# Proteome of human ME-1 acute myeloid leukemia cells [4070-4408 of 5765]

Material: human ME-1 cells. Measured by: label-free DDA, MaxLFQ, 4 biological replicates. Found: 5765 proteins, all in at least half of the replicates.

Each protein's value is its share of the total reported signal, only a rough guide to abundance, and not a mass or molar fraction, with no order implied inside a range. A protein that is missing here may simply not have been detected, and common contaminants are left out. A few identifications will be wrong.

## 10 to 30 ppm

| Gene | Name |
| --- | --- |
| AAGAB | Alpha- and gamma-adaptin-binding protein p34 |
| AAK1 | AP2-associated protein kinase 1 |
| ACBD5 | Acyl-CoA-binding domain-containing protein 5 |
| ADO | 2-aminoethanethiol dioxygenase |
| AK5 | Adenylate kinase isoenzyme 5 |
| ANAPC4 | Anaphase-promoting complex subunit 4 |
| ANKRD44 | Serine/threonine-protein phosphatase 6 regulatory ankyrin repeat subunit B |
| ANO10 | Anoctamin-10 |
| AP1G2 | AP-1 complex subunit gamma-like 2 |
| ARFIP1 | Arfaptin-1 |
| ARFIP2 | Arfaptin-2 |
| ARHGAP30 | Rho GTPase-activating protein 30 |
| ARID3A | AT-rich interactive domain-containing protein 3A |
| ARID4A | AT-rich interactive domain-containing protein 4A |
| ARID4B | AT-rich interactive domain-containing protein 4B |
| ARK2N | Protein ARK2N |
| ARL2 | ADP-ribosylation factor-like protein 2 |
| ARPC1A | Actin-related protein 2/3 complex subunit 1A |
| ATAD2B | ATPase family AAA domain-containing protein 2B |
| ATP6AP2 | Renin receptor |
| ATPAF1 | ATP synthase mitochondrial F1 complex assembly factor 1 |
| ATRN | Attractin |
| ATXN3 | Ataxin-3 |
| AVL9 | Late secretory pathway protein AVL9 homolog |
| BCKDK | Branched-chain alpha-ketoacid dehydrogenase kinase |
| BLOC1S3 | Biogenesis of lysosome-related organelles complex 1 subunit 3 |
| BLOC1S4 | Biogenesis of lysosome-related organelles complex 1 subunit 4 |
| BPHL | Serine hydrolase BPHL |
| BRAP | BRCA1-associated protein |
| C11orf98 | Uncharacterized protein C11orf98 |
| CAMKK2 | Calcium/calmodulin-dependent protein kinase kinase 2 |
| CARD8 | Caspase recruitment domain-containing protein 8 |
| CASP7 | Caspase-7 |
| CBLL1 | E3 ubiquitin-protein ligase Hakai |
| CBS | Cystathionine beta-synthase |
| CCNA2 | Cyclin-A2 |
| CCNY | Cyclin-Y |
| CD300A | CMRF35-like molecule 8 |
| CD58 | Lymphocyte function-associated antigen 3 |
| CDCA5 | Sororin |
| CDKAL1 | Threonylcarbamoyladenosine tRNA methylthiotransferase |
| CEP57 | Centrosomal protein of 57 kDa |
| CEP85 | Centrosomal protein of 85 kDa |
| CEPT1 | Choline/ethanolaminephosphotransferase 1 |
| CFAP298 | Cilia- and flagella-associated protein 298 |
| CGAS | Cyclic GMP-AMP synthase |
| CHCHD6 | MICOS complex subunit MIC25 |
| CHI3L1 | Chitinase-3-like protein 1 |
| CHMP2B | Charged multivesicular body protein 2b |
| CKS1B | Cyclin-dependent kinases regulatory subunit 1 |
| CLN6 | Ceroid-lipofuscinosis neuronal protein 6 |
| CNNM3 | Metal transporter CNNM3 |
| CNNM4 | Metal transporter CNNM4 |
| CNOT6L | CCR4-NOT transcription complex subunit 6-like |
| COA3 | Cytochrome c oxidase assembly factor 3 homolog, mitochondrial |
| COG6 | Conserved oligomeric Golgi complex subunit 6 |
| COMMD1 | COMM domain-containing protein 1 |
| COMMD8 | COMM domain-containing protein 8 |
| COPS7A | COP9 signalosome complex subunit 7a |
| COQ3 | Ubiquinone biosynthesis O-methyltransferase, mitochondrial |
| COX8A | Cytochrome c oxidase subunit 8A, mitochondrial |
| CRAT | Carnitine O-acetyltransferase |
| CRBN | Protein cereblon |
| CSNK1D | Casein kinase I isoform delta |
| CTIF | CBP80/20-dependent translation initiation factor |
| CWF19L2 | CWF19-like protein 2 |
| CYP20A1 | Cytochrome P450 20A1 |
| DDO | D-aspartate oxidase |
| DDX59 | Probable ATP-dependent RNA helicase DDX59 |
| DENND10/DENND10P1 | DENN domain-containing protein 10 |
| DGCR8 | Microprocessor complex subunit DGCR8 |
| DHTKD1 | 2-oxoadipate dehydrogenase complex component E1 |
| DIPK2A | Divergent protein kinase domain 2A |
| DIS3L2 | DIS3-like exonuclease 2 |
| DLGAP4 | Disks large-associated protein 4 |
| DMAC1 | Distal membrane-arm assembly complex protein 1 |
| DNAJC21 | DnaJ homolog subfamily C member 21 |
| DTD1 | D-aminoacyl-tRNA deacylase 1 |
| DTNA | Dystrobrevin alpha |
| DTNBP1 | Dysbindin |
| DYNC1LI2 | Cytoplasmic dynein 1 light intermediate chain 2 |
| EARS2 | Nondiscriminating glutamyl-tRNA synthetase EARS2, mitochondrial |
| ECSIT | Evolutionarily conserved signaling intermediate in Toll pathway, mitochondrial |
| EFR3A | Protein EFR3 homolog A |
| EHD3 | EH domain-containing protein 3 |
| EI24 | Etoposide-induced protein 2.4 homolog |
| EIF4ENIF1 | Eukaryotic translation initiation factor 4E transporter |
| ELMO2 | Engulfment and cell motility protein 2 |
| EMC3 | ER membrane protein complex subunit 3 |
| ENAH | Protein enabled homolog |
| EP300 | Histone acetyltransferase p300 |
| EPDR1 | Mammalian ependymin-related protein 1 |
| ERG28 | Ergosterol biosynthetic protein 28 homolog |
| ERGIC2 | Endoplasmic reticulum-Golgi intermediate compartment protein 2 |
| F10 | Coagulation factor X |
| FAM20B | Glycosaminoglycan xylosylkinase |
| FAM32A | Protein FAM32A |
| FASTKD1 | FAST kinase domain-containing protein 1, mitochondrial |
| FGD3 | FYVE, RhoGEF and PH domain-containing protein 3 |
| FIBP | Acidic fibroblast growth factor intracellular-binding protein |
| FNDC3A | Fibronectin type-III domain-containing protein 3A |
| FRY | Protein furry homolog |
| FTL | Ferritin light chain |
| FTSJ1 | tRNA (cytidine(32)/guanosine(34)-2'-O)-methyltransferase |
| GABARAPL2 | Gamma-aminobutyric acid receptor-associated protein-like 2 |
| GDE1 | Glycerophosphodiester phosphodiesterase 1 |
| GEMIN6 | Gem-associated protein 6 |
| GEMIN8 | Gem-associated protein 8 |
| GET4 | Golgi to ER traffic protein 4 homolog |
| GMFB | Glia maturation factor beta |
| GNB1L | Guanine nucleotide-binding protein subunit beta-like protein 1 |
| GNG2 | Guanine nucleotide-binding protein G(I)/G(S)/G(O) subunit gamma-2 |
| GOLM2 | Protein GOLM2 |
| GON7 | EKC/KEOPS complex subunit GON7 |
| GRB10 | Growth factor receptor-bound protein 10 |
| GSK3A | Glycogen synthase kinase-3 alpha |
| GSTZ1 | Maleylacetoacetate isomerase |
| GTF2H1 | General transcription factor IIH subunit 1 |
| HAUS4 | HAUS augmin-like complex subunit 4 |
| HDAC6 | Protein deacetylase HDAC6 |
| HDDC2 | 5'-deoxynucleotidase HDDC2 |
| HELLS | Lymphoid-specific helicase |
| HINT3 | Adenosine 5'-monophosphoramidase HINT3 |
| HMGCR | 3-hydroxy-3-methylglutaryl-coenzyme A reductase |
| HS1BP3 | HCLS1-binding protein 3 |
| HSD17B8 | (3R)-3-hydroxyacyl-CoA dehydrogenase |
| HSPA13 | Heat shock 70 kDa protein 13 |
| ICAM1 | Intercellular adhesion molecule 1 |
| INO80 | Chromatin-remodeling ATPase INO80 |
| INTS8 | Integrator complex subunit 8 |
| IRF2BPL | Probable E3 ubiquitin-protein ligase IRF2BPL |
| ISCA2 | Iron-sulfur cluster assembly 2 homolog, mitochondrial |
| ISG15 | Ubiquitin-like protein ISG15 |
| ITM2B | Integral membrane protein 2B |
| JAK3 | Tyrosine-protein kinase JAK3 |
| JMJD1C | Probable JmjC domain-containing histone demethylation protein 2C |
| KDELR2 | ER lumen protein-retaining receptor 2 |
| KIAA1217 | Sickle tail protein homolog |
| KIAA2013 | Uncharacterized protein KIAA2013 |
| KIF20A | Kinesin-like protein KIF20A |
| KIF23 | Kinesin-like protein KIF23 |
| KLRG2 | Killer cell lectin-like receptor subfamily G member 2 |
| KNTC1 | Kinetochore-associated protein 1 |
| LAGE3 | EKC/KEOPS complex subunit LAGE3 |
| LMAN2L | VIP36-like protein |
| LMO2 | Rhombotin-2 |
| LPP | Lipoma-preferred partner |
| LYRM4 | LYR motif-containing protein 4 |
| MAEA | E3 ubiquitin-protein transferase MAEA |
| MAFG | Transcription factor MafG |
| MALSU1 | Mitochondrial assembly of ribosomal large subunit protein 1 |
| MAP2K4 | Dual specificity mitogen-activated protein kinase kinase 4 |
| MAP2K7 | Dual specificity mitogen-activated protein kinase kinase 7 |
| MAPK12 | Mitogen-activated protein kinase 12 |
| MBD1 | Methyl-CpG-binding domain protein 1 |
| MCEE | Methylmalonyl-CoA epimerase, mitochondrial |
| MED15 | Mediator of RNA polymerase II transcription subunit 15 |
| MED17 | Mediator of RNA polymerase II transcription subunit 17 |
| MED22 | Mediator of RNA polymerase II transcription subunit 22 |
| MED24 | Mediator of RNA polymerase II transcription subunit 24 |
| MED4 | Mediator of RNA polymerase II transcription subunit 4 |
| MFSD1 | Lysosomal dipeptide transporter MFSD1 |
| MICALL2 | MICAL-like protein 2 |
| MIOS | GATOR2 complex protein MIOS |
| MLST8 | Target of rapamycin complex subunit LST8 |
| MMAB | Corrinoid adenosyltransferase MMAB |
| MMTAG2 | Multiple myeloma tumor-associated protein 2 |
| MSRA | Mitochondrial peptide methionine sulfoxide reductase |
| MT-ATP8 | ATP synthase F(0) complex subunit 8 |
| MT-ND4 | NADH-ubiquinone oxidoreductase chain 4 |
| MTR | Methionine synthase |
| MYADM | Myeloid-associated differentiation marker |
| NAA16 | N-alpha-acetyltransferase 16, NatA auxiliary subunit |
| NAGA | Alpha-N-acetylgalactosaminidase |
| NAT14 | Probable N-acetyltransferase 14 |
| NCAPG2 | Condensin-2 complex subunit G2 |
| NCKIPSD | NCK-interacting protein with SH3 domain |
| NFIC | Nuclear factor 1 C-type |
| NFKBIE | NF-kappa-B inhibitor epsilon |
| NFRKB | Nuclear factor related to kappa-B-binding protein |
| NRAS | GTPase NRas |
| NRBF2 | Nuclear receptor-binding factor 2 |
| NRM | Nurim |
| NSMCE1 | Non-structural maintenance of chromosomes element 1 homolog |
| NSMCE2 | E3 SUMO-protein ligase NSE2 |
| NSRP1 | Nuclear speckle splicing regulatory protein 1 |
| NUB1 | NEDD8 ultimate buster 1 |
| NUDT16 | U8 snoRNA-decapping enzyme |
| ODR4 | Protein odr-4 homolog |
| OMA1 | Metalloendopeptidase OMA1, mitochondrial |
| OXSM | 3-oxoacyl-[acyl-carrier-protein] synthase, mitochondrial |
| PADI4 | Protein-arginine deiminase type-4 |
| PAG1 | Phosphoprotein associated with glycosphingolipid-enriched microdomains 1 |
| PAPSS2 | Bifunctional 3'-phosphoadenosine 5'-phosphosulfate synthase 2 |
| PAXIP1 | PAX-interacting protein 1 |
| PAXX | Protein PAXX |
| PCLAF | PCNA-associated factor |
| PDCD2L | Programmed cell death protein 2-like |
| PDLIM1 | PDZ and LIM domain protein 1 |
| PDLIM7 | PDZ and LIM domain protein 7 |
| PDPK1/PDPK2P | 3-phosphoinositide-dependent protein kinase 1 |
| PDRG1 | p53 and DNA damage-regulated protein 1 |
| PDXP | Chronophin |
| PEX16 | Peroxisomal membrane protein PEX16 |
| PEX5 | Peroxisomal targeting signal 1 receptor |
| PHF10 | PHD finger protein 10 |
| PHKG2 | Phosphorylase b kinase gamma catalytic chain, liver/testis isoform |
| PIAS1 | E3 SUMO-protein ligase PIAS1 |
| PIK3C2A | Phosphatidylinositol 4-phosphate 3-kinase C2 domain-containing subunit alpha |
| PIP4K2B | Phosphatidylinositol 5-phosphate 4-kinase type-2 beta |
| PLD1 | Phospholipase D1 |
| PLEKHA2 | Pleckstrin homology domain-containing family A member 2 |
| PLOD2 | Procollagen-lysine,2-oxoglutarate 5-dioxygenase 2 |
| PMF1 | Polyamine-modulated factor 1 |
| POLR3D | DNA-directed RNA polymerase III subunit RPC4 |
| POMP | Proteasome maturation protein |
| PPFIBP1 | Liprin-beta-1 |
| PPIL2 | RING-type E3 ubiquitin-protein ligase PPIL2 |
| PPIL3 | Peptidyl-prolyl cis-trans isomerase-like 3 |
| PPP4R3B | Serine/threonine-protein phosphatase 4 regulatory subunit 3B |
| PRKAB1 | 5'-AMP-activated protein kinase subunit beta-1 |
| PRKACA | cAMP-dependent protein kinase catalytic subunit alpha |
| PRKCI | Protein kinase C iota type |
| PRKD2 | Serine/threonine-protein kinase D2 |
| PSEN1 | Presenilin-1 |
| PTPN9 | Tyrosine-protein phosphatase non-receptor type 9 |
| PURB | Transcriptional regulator protein Pur-beta |
| PUS3 | tRNA pseudouridine(38/39) synthase |
| PUS7L | Pseudouridylate synthase PUS7L |
| R3HDM1 | R3H domain-containing protein 1 |
| RABEPK | Rab9 effector protein with kelch motifs |
| RABGGTB | Geranylgeranyl transferase type-2 subunit beta |
| RACGAP1 | Rac GTPase-activating protein 1 |
| RB1CC1 | RB1-inducible coiled-coil protein 1 |
| RBM15B | Putative RNA-binding protein 15B |
| RBX1 | E3 ubiquitin-protein ligase RBX1 |
| RELCH | RAB11-binding protein RELCH |
| RETREG3 | Reticulophagy regulator 3 |
| RGS19 | Regulator of G-protein signaling 19 |
| RMND5A | E3 ubiquitin-protein transferase RMND5A |
| RPAP2 | Putative RNA polymerase II subunit B1 CTD phosphatase RPAP2 |
| RPF1 | Ribosome production factor 1 |
| RPL26L1 | Ribosomal protein uL24-like |
| RRAGA/RRAGB | Ras-related GTP-binding protein A |
| RSRC1 | Serine/Arginine-related protein 53 |
| RTN4IP1 | NAD(P)H oxidoreductase RTN4IP1, mitochondrial |
| SCAP | Sterol regulatory element-binding protein cleavage-activating protein |
| SDHAF4 | Succinate dehydrogenase assembly factor 4, mitochondrial |
| SDR39U1 | Epimerase family protein SDR39U1 |
| SETMAR | Histone-lysine N-methyltransferase SETMAR |
| SHC1 | SHC-transforming protein 1 |
| SHKBP1 | SH3KBP1-binding protein 1 |
| SIRT2 | NAD-dependent protein deacetylase sirtuin-2 |
| SIRT5 | NAD-dependent protein deacylase sirtuin-5, mitochondrial |
| SLAIN2 | SLAIN motif-containing protein 2 |
| SLC12A6 | Solute carrier family 12 member 6 |
| SLC25A32 | Solute carrier family 25 member 32 |
| SLC25A4 | ADP/ATP translocase 1 |
| SLC27A4 | Long-chain fatty acid transport protein 4 |
| SLC35B2 | Adenosine 3'-phospho 5'-phosphosulfate transporter 1 |
| SLC39A11 | Zinc transporter ZIP11 |
| SLC44A1 | Choline transporter-like protein 1 |
| SLC4A2 | Anion exchange protein 2 |
| SLC7A5 | Large neutral amino acids transporter small subunit 1 |
| SMG7 | Nonsense-mediated mRNA decay factor SMG7 |
| SORBS3 | Vinexin |
| SP3 | Transcription factor Sp3 |
| SPC24 | Kinetochore protein Spc24 |
| SRA1 | Steroid receptor RNA activator 1 |
| STARD7 | StAR-related lipid transfer protein 7, mitochondrial |
| STX16 | Syntaxin-16 |
| STX6 | Syntaxin-6 |
| STXBP5 | Syntaxin-binding protein 5 |
| TAF2 | Transcription initiation factor TFIID subunit 2 |
| TAF7 | Transcription initiation factor TFIID subunit 7 |
| TAF9 | Transcription initiation factor TFIID subunit 9 |
| TAL1 | T-cell acute lymphocytic leukemia protein 1 |
| TARBP2 | RISC-loading complex subunit TARBP2 |
| TBC1D10B | TBC1 domain family member 10B |
| TBCC | Tubulin-specific chaperone C |
| TCF20 | Transcription factor 20 |
| TGFB1 | Transforming growth factor beta-1 proprotein |
| TGS1 | Trimethylguanosine synthase |
| TIMM29 | Mitochondrial import inner membrane translocase subunit Tim29 |
| TLK1 | Serine/threonine-protein kinase tousled-like 1 |
| TMEM161A | Transmembrane protein 161A |
| TMEM164 | Transmembrane protein 164 |
| TMEM201 | Transmembrane protein 201 |
| TMEM209 | Transmembrane protein 209 |
| TNFAIP2 | Tumor necrosis factor alpha-induced protein 2 |
| TRABD | TraB domain-containing protein |
| TRAPPC13 | Trafficking protein particle complex subunit 13 |
| TRAPPC4 | Trafficking protein particle complex subunit 4 |
| TRAPPC9 | Trafficking protein particle complex subunit 9 |
| TRIM21 | E3 ubiquitin-protein ligase TRIM21 |
| TRIM22 | E3 ubiquitin-protein ligase TRIM22 |
| TRIM27 | Zinc finger protein RFP |
| TRIM47 | E3 ubiquitin-protein ligase TRIM47 |
| TRIM5 | Tripartite motif-containing protein 5 |
| TRMT10A | tRNA methyltransferase 10 homolog A |
| TRUB2 | Pseudouridylate synthase TRUB2, mitochondrial |
| TSSC4 | U5 small nuclear ribonucleoprotein TSSC4 |
| TST | Thiosulfate sulfurtransferase |
| TTC5 | Tetratricopeptide repeat protein 5 |
| TYMP | Thymidine phosphorylase |
| UBE2F | NEDD8-conjugating enzyme UBE2F |
| UBE2G1 | Ubiquitin-conjugating enzyme E2 G1 |
| UBE2S | Ubiquitin-conjugating enzyme E2 S |
| UBP1 | Upstream-binding protein 1 |
| UFSP2 | Ufm1-specific protease 2 |
| UHRF2 | E3 ubiquitin-protein ligase UHRF2 |
| UIMC1 | BRCA1-A complex subunit RAP80 |
| UQCC4 | Ubiquinol-cytochrome c reductase complex assembly factor 4 |
| USF1 | Upstream stimulatory factor 1 |
| USP13 | Ubiquitin carboxyl-terminal hydrolase 13 |
| USP16 | Ubiquitin carboxyl-terminal hydrolase 16 |
| UXT | Protein UXT |
| VEZF1 | Vascular endothelial zinc finger 1 |
| VMP1 | Vacuole membrane protein 1 |
| VPS13D | Intermembrane lipid transfer protein VPS13D |
| VPS53 | Vacuolar protein sorting-associated protein 53 homolog |
| VPS72 | Vacuolar protein sorting-associated protein 72 homolog |
| WASF1 | Actin-binding protein WASF1 |
| WASHC3 | WASH complex subunit 3 |
| WDR4 | tRNA (guanine-N(7)-)-methyltransferase non-catalytic subunit WDR4 |
| WDR48 | WD repeat-containing protein 48 |
| XPNPEP3 | Xaa-Pro aminopeptidase 3 |
| YRDC | Threonylcarbamoyl-AMP synthase |
| ZFPL1 | Zinc finger protein-like 1 |
| ZMIZ1 | Zinc finger MIZ domain-containing protein 1 |
| ZNF24 | Zinc finger protein 24 |
| ZNF280C | Zinc finger protein 280C |
| ZNF281 | Zinc finger protein 281 |
| ZNF346 | Zinc finger protein 346 |
| ZNF521 | Zinc finger protein 521 |
| ZNF609 | Zinc finger protein 609 |
| ZNF629 | Zinc finger protein 629 |
| ZNG1B | Zinc-regulated GTPase metalloprotein activator 1B |
| ZNHIT6 | Box C/D snoRNA protein 1 |